== LOC_Os03g62420, Expressed protein in Oryza sativa ==

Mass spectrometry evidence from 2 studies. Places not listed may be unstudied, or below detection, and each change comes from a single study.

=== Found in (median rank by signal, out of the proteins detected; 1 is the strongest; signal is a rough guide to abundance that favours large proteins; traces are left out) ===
• anther; rank 1200 of 2000 (1 study)
• shoot; rank 2000 of 4300 (1 study)
• shoot (Oryza sativa with Rhizoctonia solani); rank 2100 of 4300 (1 study)